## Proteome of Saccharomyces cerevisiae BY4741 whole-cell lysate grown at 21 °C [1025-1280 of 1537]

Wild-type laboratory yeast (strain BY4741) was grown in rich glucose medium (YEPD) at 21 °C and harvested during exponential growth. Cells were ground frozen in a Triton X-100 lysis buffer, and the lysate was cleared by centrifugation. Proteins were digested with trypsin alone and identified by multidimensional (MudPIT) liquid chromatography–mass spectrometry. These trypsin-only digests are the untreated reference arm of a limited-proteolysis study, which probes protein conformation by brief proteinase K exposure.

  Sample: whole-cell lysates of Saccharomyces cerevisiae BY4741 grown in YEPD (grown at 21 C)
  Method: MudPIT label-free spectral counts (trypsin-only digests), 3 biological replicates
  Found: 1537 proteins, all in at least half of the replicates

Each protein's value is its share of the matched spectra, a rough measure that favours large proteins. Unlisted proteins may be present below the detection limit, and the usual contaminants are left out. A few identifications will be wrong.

  KEL3 Kelch repeat-containing protein 3 [95 ppm]
  AIM6 Altered inheritance of mitochondria protein 6 [95 ppm]
  TRM2 tRNA (uracil(54)-C(5))-methyltransferase [95 ppm]
  RCK2 Serine/threonine-protein kinase RCK2 [95 ppm]
  YNR021W UPF0674 endoplasmic reticulum membrane protein YNR021W [95 ppm, detected in 2 of 3]
  VAN1 Mannan polymerase I complex VAN1 subunit [94 ppm, detected in 2 of 3]
  EFM4 Protein-lysine N-methyltransferase EFM4 [94 ppm, detected in 2 of 3]
  UBA2 Ubiquitin-activating enzyme E1-like [94 ppm, detected in 2 of 3]
  PAN5 2-dehydropantoate 2-reductase [94 ppm]
  LSM1 LSM1-LSM7 complex subunit LSM1 [93 ppm, detected in 2 of 3]
  YPT52 GTP-binding protein YPT52 [93 ppm]
  NP_014024.1 hypothetical protein YMR295C [92 ppm, detected in 2 of 3]
  TIF4632 Eukaryotic initiation factor 4F subunit p130 [92 ppm]
  RPB8 DNA-directed RNA polymerases I, II, and III subunit RPABC3 [92 ppm, detected in 2 of 3]
  RPO31 DNA-directed RNA polymerase III subunit RPC1 [92 ppm, detected in 2 of 3]
  SCJ1 DnaJ-related protein SCJ1 [92 ppm]
  SOL2 6-phosphogluconolactonase-like protein 2 [92 ppm]
  DBP9 ATP-dependent RNA helicase DBP9 [92 ppm, detected in 2 of 3]
  PHO90 Low-affinity phosphate transporter PHO90 [91 ppm]
  YCR051W Ankyrin repeat-containing protein YCR051W [91 ppm]
  HYR1 Glutathione peroxidase-like peroxiredoxin HYR1 [91 ppm]
  USO1 Intracellular protein transport protein USO1 [91 ppm]
  RPL21B Large ribosomal subunit protein eL21B [91 ppm]
  RMD9 RNA-binding protein RMD9, mitochondrial [91 ppm, detected in 2 of 3]
  SOL3 6-phosphogluconolactonase 3 [91 ppm, detected in 2 of 3]
  EMW1 Essential for maintenance of the cell wall protein 1 [91 ppm]
  MYO5 Myosin-5 [90 ppm, detected in 2 of 3]
  PAP1 Poly(A) polymerase [90 ppm]
  PHO84 Inorganic phosphate transporter PHO84 [90 ppm]
  RDI1 Rho GDP-dissociation inhibitor [90 ppm, detected in 2 of 3]
  ESF2 Pre-rRNA-processing protein ESF2 [90 ppm]
  SEC61 Protein transport protein SEC61 [90 ppm, detected in 2 of 3]
  NOP4 Nucleolar protein 4 [90 ppm]
  GTT1 Glutathione S-transferase 1 [89 ppm]
  ECM14 Inactive metallocarboxypeptidase ECM14 [89 ppm]
  MDJ1 DnaJ homolog 1, mitochondrial [89 ppm]
  RCN2 Regulator of calcineurin 2 [89 ppm]
  ARG1 Argininosuccinate synthase [89 ppm]
  REX2 Oligoribonuclease, mitochondrial [89 ppm, detected in 2 of 3]
  MNN9 Mannan polymerase complexes subunit MNN9 [89 ppm, detected in 2 of 3]
  YME2 Mitochondrial escape protein 2 [88 ppm, detected in 2 of 3]
  SEC3 Exocyst complex component SEC3 [87 ppm, detected in 2 of 3]
  MGM101 Mitochondrial genome maintenance protein MGM101 [87 ppm]
  STF2 ATPase-stabilizing factor 15 kDa protein [87 ppm, detected in 2 of 3]
  TOM71 Protein TOM71 [87 ppm]
  CAF20 Cap-associated protein CAF20 [86 ppm]
  CDC21 Thymidylate synthase [86 ppm]
  SRP101 Signal recognition particle receptor subunit alpha homolog [86 ppm]
  RPB3 DNA-directed RNA polymerase II subunit RPB3 [86 ppm]
  CDC11 Cell division control protein 11 [86 ppm]
  STB3 Protein STB3 [86 ppm, detected in 2 of 3]
  SMC3 Structural maintenance of chromosomes protein 3 [86 ppm]
  RPL29 Large ribosomal subunit protein eL29 [86 ppm]
  KRI1 Protein KRI1 [85 ppm]
  RFA1 Replication factor A protein 1 [85 ppm]
  SST2 Protein SST2 [85 ppm]
  NMD5 Nonsense-mediated mRNA decay protein 5 [85 ppm]
  ROD1 Protein ROD1 [85 ppm]
  LSM6 LSM complex subunit LSM6 [85 ppm, detected in 2 of 3]
  CIT2 Citrate synthase, peroxisomal [84 ppm, detected in 2 of 3]
  TED1 Protein TED1 [84 ppm, detected in 2 of 3]
  YMR027W Damage-control phosphatase YMR027W [84 ppm]
  TMA46 Translation machinery-associated protein 46 [84 ppm, detected in 2 of 3]
  RBG1 Ribosome-interacting GTPase 1 [84 ppm, detected in 2 of 3]
  RPA34 DNA-directed RNA polymerase I subunit RPA34 [84 ppm]
  TRM8 tRNA (guanine-N(7)-)-methyltransferase [84 ppm]
  CNS1 Hsp70/Hsp90 co-chaperone CNS1 [83 ppm]
  GNP1 High-affinity glutamine permease [83 ppm]
  RFC3 Replication factor C subunit 3 [83 ppm]
  YJU3 Monoglyceride lipase [83 ppm]
  IGO2 mRNA stability protein IGO2 [83 ppm]
  YVH1 Tyrosine-protein phosphatase YVH1 [83 ppm]
  VPS13 Intermembrane lipid transfer protein VPS13 [83 ppm]
  SHO1 High osmolarity signaling protein SHO1 [82 ppm, detected in 2 of 3]
  CRP1 Cruciform DNA-recognizing protein 1 [82 ppm, detected in 2 of 3]
  RSC2 Chromatin structure-remodeling complex subunit RSC2 [82 ppm]
  NOC3 Nucleolar complex-associated protein 3 [82 ppm]
  MHP1 MAP-homologous protein 1 [82 ppm, detected in 2 of 3]
  ARP4 Actin-related protein 4 [81 ppm]
  TCD2 tRNA threonylcarbamoyladenosine dehydratase 2 [81 ppm]
  SOF1 Protein SOF1 [81 ppm, detected in 2 of 3]
  SDC1 COMPASS component SDC1 [81 ppm]
  KEL1 Kelch repeat-containing protein 1 [81 ppm]
  RIX7 Ribosome biogenesis ATPase RIX7 [81 ppm, detected in 2 of 3]
  TMA20 Translation machinery-associated protein 20 [80 ppm, detected in 2 of 3]
  ISU1 Iron sulfur cluster assembly protein 1, mitochondrial [80 ppm]
  DCS1 m7GpppX diphosphatase [80 ppm, detected in 2 of 3]
  LSC2 Succinate--CoA ligase [ADP-forming] subunit beta, mitochondrial [80 ppm, detected in 2 of 3]
  SWI3 SWI/SNF complex subunit SWI3 [80 ppm, detected in 2 of 3]
  RET2 Coatomer subunit delta [80 ppm, detected in 2 of 3]
  PFD1 Prefoldin subunit 1 [80 ppm]
  GIM3 Prefoldin subunit 4 [80 ppm]
  HIS1 ATP phosphoribosyltransferase [79 ppm, detected in 2 of 3]
  SPB4 ATP-dependent rRNA helicase SPB4 [78 ppm]
  PMU1 Probable phosphoglycerate mutase PMU1 [78 ppm]
  SXM1 Importin beta SMX1 [78 ppm, detected in 2 of 3]
  SMC1 Structural maintenance of chromosomes protein 1 [78 ppm, detected in 2 of 3]
  SUB1 RNA polymerase II transcriptional coactivator SUB1 [78 ppm]
  PNO1 Pre-rRNA-processing protein PNO1 [78 ppm]
  RSR1 Ras-related protein RSR1 [78 ppm]
  PET10 Protein PET10 [77 ppm, detected in 2 of 3]
  PEP1 Vacuolar protein sorting/targeting protein VPS10 [77 ppm]
  LYS1 Saccharopine dehydrogenase [NAD(+), L-lysine-forming] [77 ppm]
  BRE5 UBP3-associated protein BRE5 [77 ppm, detected in 2 of 3]
  NSA1 Ribosome biogenesis protein NSA1 [77 ppm]
  KAE1 tRNA N6-adenosine threonylcarbamoyltransferase [77 ppm, detected in 2 of 3]
  NUP57 Nucleoporin NUP57 [76 ppm]
  ACH1 Acetyl-CoA hydrolase [76 ppm]
  YOL057W Probable dipeptidyl peptidase 3 [76 ppm]
  NUP192 Nucleoporin NUP192 [76 ppm, detected in 2 of 3]
  RSM24 Small ribosomal subunit protein mS35 [76 ppm]
  NOT5 General negative regulator of transcription subunit 5 [76 ppm, detected in 2 of 3]
  BNI1 Protein BNI1 [75 ppm]
  FMP52 Protein FMP52, mitochondrial [75 ppm, detected in 2 of 3]
  HEL2 E3 ubiquitin-protein ligase HEL2 [75 ppm, detected in 2 of 3]
  RLF2 Chromatin assembly factor 1 subunit A [75 ppm]
  PHO8 Repressible alkaline phosphatase [75 ppm]
  NNT1 Protein N-terminal and lysine N-methyltransferase EFM7 [75 ppm, detected in 2 of 3]
  RPB4 DNA-directed RNA polymerase II subunit RPB4 [75 ppm]
  RPN13 26S proteasome regulatory subunit RPN13 [75 ppm]
  EPS1 ER-retained PMA1-suppressing protein 1 [75 ppm, detected in 2 of 3]
  MAP2 Methionine aminopeptidase 2 [74 ppm, detected in 2 of 3]
  MNN5 Alpha-1,2-mannosyltransferase MNN5 [74 ppm, detected in 2 of 3]
  PLB2 Lysophospholipase 2 [74 ppm]
  NTH1 Cytosolic neutral trehalase [73 ppm, detected in 2 of 3]
  TUB3 Tubulin alpha-3 chain [73 ppm]
  ATP15 ATP synthase subunit epsilon, mitochondrial [73 ppm, detected in 2 of 3]
  SRM1 Guanine nucleotide exchange factor SRM1 [73 ppm, detected in 2 of 3]
  RPL37A Large ribosomal subunit protein eL37A [73 ppm]
  VTC1 Vacuolar transporter chaperone complex subunit 1 [73 ppm]
  YLR257W Uncharacterized protein YLR257W [72 ppm, detected in 2 of 3]
  TFS1 Carboxypeptidase Y inhibitor [72 ppm, detected in 2 of 3]
  LSB3 LAS seventeen-binding protein 3 [72 ppm]
  TFC1 Transcription factor tau 95 kDa subunit [72 ppm, detected in 2 of 3]
  OXA1 Mitochondrial inner membrane protein OXA1 [72 ppm, detected in 2 of 3]
  BCH1 Protein BCH1 [71 ppm]
  RRP15 Ribosomal RNA-processing protein 15 [71 ppm]
  PDR17 Phosphatidylinositol transfer protein PDR17 [71 ppm]
  SCP1 Transgelin [71 ppm, detected in 2 of 3]
  THO1 Protein THO1 [71 ppm]
  RFC1 Replication factor C subunit 1 [71 ppm, detected in 2 of 3]
  YOR1 Oligomycin resistance ATP-dependent permease YOR1 [70 ppm]
  NUP53 Nucleoporin NUP53 [70 ppm, detected in 2 of 3]
  GYL1 Probable GTPase-activating protein GYL1 [70 ppm]
  HEM3 Porphobilinogen deaminase [70 ppm, detected in 2 of 3]
  TFA1 Transcription initiation factor IIE subunit alpha [70 ppm, detected in 2 of 3]
  SMT3 Ubiquitin-like protein SMT3 [70 ppm]
  HSE1 Class E vacuolar protein-sorting machinery protein HSE1 [70 ppm, detected in 2 of 3]
  TAP42 Type 2A phosphatase-associated protein 42 [70 ppm, detected in 2 of 3]
  MNN11 Probable alpha-1,6-mannosyltransferase MNN11 [69 ppm]
  ESS1 Peptidyl-prolyl cis-trans isomerase ESS1 [69 ppm, detected in 2 of 3]
  YIM1 Protein YIM1 [69 ppm]
  CKB1 Casein kinase II subunit beta [69 ppm, detected in 2 of 3]
  ARP7 Actin-related protein 7 [69 ppm]
  RNA14 mRNA 3'-end-processing protein RNA14 [68 ppm, detected in 2 of 3]
  PBP1 PAB1-binding protein 1 [68 ppm]
  TY1A-JR2/TY1A-DR4 Transposon Ty1-JR2 Gag polyprotein [68 ppm, detected in 2 of 3]
  AIP1 Actin-interacting protein 1 [68 ppm, detected in 2 of 3]
  GCD6 Translation initiation factor eIF2B subunit epsilon [68 ppm]
  MET22 3'(2'),5'-bisphosphate nucleotidase [68 ppm, detected in 2 of 3]
  GIP3 GLC7-interacting protein 3 [68 ppm, detected in 2 of 3]
  NAS6 Probable 26S proteasome regulatory subunit p28 [67 ppm, detected in 2 of 3]
  PGM2 Phosphoglucomutase 2 [67 ppm]
  RAI1 Decapping nuclease RAI1 [67 ppm]
  DPB4 DNA polymerase epsilon subunit D [67 ppm]
  CAF16 CCR4-associated factor 16 [67 ppm, detected in 2 of 3]
  GLO2 Hydroxyacylglutathione hydrolase, cytoplasmic isozyme [67 ppm]
  SEC65 Signal recognition particle subunit SEC65 [67 ppm]
  CDC31 Cell division control protein 31 [67 ppm]
  MOT2 General negative regulator of transcription subunit 4 [66 ppm, detected in 2 of 3]
  HMG1 3-hydroxy-3-methylglutaryl-coenzyme A reductase 1 [66 ppm]
  SNX3 Sorting nexin-3 [66 ppm, detected in 2 of 3]
  MOT1 TATA-binding protein-associated factor MOT1 [66 ppm, detected in 2 of 3]
  HSP78 Heat shock protein 78, mitochondrial [66 ppm]
  OSM1 Fumarate reductase 2 [65 ppm, detected in 2 of 3]
  NHP10 Non-histone protein 10 [65 ppm, detected in 2 of 3]
  SER2 Phosphoserine phosphatase [65 ppm]
  NGL2 RNA exonuclease NGL2 [65 ppm]
  UBP10 Ubiquitin carboxyl-terminal hydrolase 10 [65 ppm]
  RIX1 Pre-rRNA-processing protein RIX1 [65 ppm]
  ASP1 L-asparaginase 1 [64 ppm, detected in 2 of 3]
  BDF2 Bromodomain-containing factor 2 [64 ppm, detected in 2 of 3]
  DUS3 tRNA-dihydrouridine(47) synthase [NAD(P)(+)] [64 ppm, detected in 2 of 3]
  EXP1 ER export of PMA1 protein 1 [64 ppm]
  TAF9 SAGA complex/transcription factor TFIID complex subunit TAF9 [64 ppm, detected in 2 of 3]
  NSG1 Protein NSG1 [64 ppm, detected in 2 of 3]
  DUT1 Deoxyuridine 5'-triphosphate nucleotidohydrolase [64 ppm, detected in 2 of 3]
  SKI2 Antiviral helicase SKI2 [64 ppm]
  MYO3/MYO5 Myosin-3 [63 ppm, detected in 2 of 3]
  SWH1 Oxysterol-binding protein homolog 1 [63 ppm]
  RPE1 Ribulose-phosphate 3-epimerase [63 ppm]
  ARC35 Actin-related protein 2/3 complex subunit 2 [63 ppm, detected in 2 of 3]
  ERG26 Sterol-4-alpha-carboxylate 3-dehydrogenase ERG26, decarboxylating [63 ppm]
  TRM82 tRNA (guanine-N(7)-)-methyltransferase non-catalytic subunit TRM82 [62 ppm, detected in 2 of 3]
  YME1 Mitochondrial inner membrane i-AAA protease supercomplex subunit YME1 [62 ppm, detected in 2 of 3]
  LSM12 Protein LSM12 [62 ppm]
  OST1 Dolichyl-diphosphooligosaccharide--protein glycosyltransferase subunit 1 [62 ppm]
  NPC2 Phosphatidylglycerol/phosphatidylinositol transfer protein [61 ppm, detected in 2 of 3]
  BLM10 Proteasome activator BLM10 [61 ppm, detected in 2 of 3]
  KTR4 Probable mannosyltransferase KTR4 [61 ppm]
  LSM7 LSM complex subunit LSM7 [61 ppm, detected in 2 of 3]
  ENA5/ENA2/ENA1 Sodium/potassium exporting P-type ATPase 5 [61 ppm, detected in 2 of 3]
  ABF1 ARS-binding factor 1 [61 ppm, detected in 2 of 3]
  EMC2 ER membrane protein complex subunit 2 [61 ppm]
  CNA1 Serine/threonine-protein phosphatase 2B catalytic subunit A1 [61 ppm, detected in 2 of 3]
  KTR3 Probable mannosyltransferase KTR3 [61 ppm]
  TRM112 Multifunctional methyltransferase subunit TRM112 [60 ppm]
  LRP1 Exosome complex protein LRP1 [60 ppm]
  FRA1 Putative Xaa-Pro aminopeptidase FRA1 [60 ppm, detected in 2 of 3]
  RPL37B Large ribosomal subunit protein eL37B [60 ppm]
  COX4 Cytochrome c oxidase subunit 4, mitochondrial [60 ppm]
  NCB2 Negative cofactor 2 complex subunit beta [60 ppm]
  BOL1 BolA-like protein 1 [60 ppm, detected in 2 of 3]
  RLP24 Ribosome biogenesis protein RLP24 [60 ppm]
  BUD27 Bud site selection protein 27 [60 ppm]
  ARP8 Actin-like protein ARP8 [60 ppm, detected in 2 of 3]
  RTS1 Serine/threonine-protein phosphatase 2A 56 kDa regulatory subunit delta isoform [60 ppm]
  SEC10 Exocyst complex component SEC10 [60 ppm]
  FAT1 Very long-chain fatty acid transport protein [60 ppm]
  SNL1 HSP70 co-chaperone SNL1 [60 ppm]
  BUR2 Protein BUR2 [59 ppm, detected in 2 of 3]
  ESC1 Silent chromatin protein ESC1 [59 ppm]
  YCK2 Casein kinase I homolog 2 [59 ppm]
  ADH2 Alcohol dehydrogenase 2 [59 ppm]
  ARC19 Actin-related protein 2/3 complex subunit 4 [59 ppm]
  ROT2 Glucosidase 2 subunit alpha [59 ppm]
  TRM10 tRNA (guanine(9)-N1)-methyltransferase [58 ppm, detected in 2 of 3]
  YLR225C Uncharacterized SVF1-like protein YLR225C [58 ppm, detected in 2 of 3]
  SNC2 Synaptobrevin homolog 2 [58 ppm, detected in 2 of 3]
  INP53 Polyphosphatidylinositol phosphatase INP53 [58 ppm, detected in 2 of 3]
  UTP22 U3 small nucleolar RNA-associated protein 22 [58 ppm, detected in 2 of 3]
  QNS1 Glutamine-dependent NAD(+) synthetase [58 ppm]
  SMI1 Cell wall assembly regulator SMI1 [57 ppm, detected in 2 of 3]
  MSS116 ATP-dependent RNA helicase MSS116, mitochondrial [57 ppm, detected in 2 of 3]
  CMK2 Calcium/calmodulin-dependent protein kinase II [57 ppm, detected in 2 of 3]
  UTP21 U3 small nucleolar RNA-associated protein 21 [57 ppm]
  SNX4 Sorting nexin-4 [57 ppm]
  FUN30 ATP-dependent helicase FUN30 [57 ppm]
  PRE6 Proteasome subunit alpha type-4 [57 ppm, detected in 2 of 3]
  SUR7 Protein SUR7 [56 ppm, detected in 2 of 3]
  MAK5 ATP-dependent RNA helicase MAK5 [56 ppm, detected in 2 of 3]
  PET123 Small ribosomal subunit protein mS26 [56 ppm, detected in 2 of 3]
  RPC31 DNA-directed RNA polymerase III subunit RPC7 [56 ppm, detected in 2 of 3]
  TOH1 Probable circularly permuted 1,3-beta-glucanase YJL171C [56 ppm, detected in 2 of 3]
  SEM1 26S proteasome complex subunit SEM1 [56 ppm, detected in 2 of 3]
  IMP4 U3 small nucleolar ribonucleoprotein protein IMP4 [56 ppm, detected in 2 of 3]
  YLR287C Uncharacterized protein YLR287C [56 ppm, detected in 2 of 3]
  UBR1 E3 ubiquitin-protein ligase UBR1 [55 ppm, detected in 2 of 3]
  TRM3 tRNA (guanosine(18)-2'-O)-methyltransferase [55 ppm, detected in 2 of 3]
  NAB2 Nuclear polyadenylated RNA-binding protein NAB2 [55 ppm]
  ERG27 3-keto-steroid reductase ERG27 [55 ppm, detected in 2 of 3]
  RRP14 Ribosomal RNA-processing protein 14 [55 ppm]
  FDC1 Ferulic acid decarboxylase 1 [54 ppm, detected in 2 of 3]
  UBX5 UBX domain-containing protein 5 [54 ppm]
  RSC6 Chromatin structure-remodeling complex protein RSC6 [54 ppm]
  APL5 AP-3 complex subunit delta [54 ppm, detected in 2 of 3]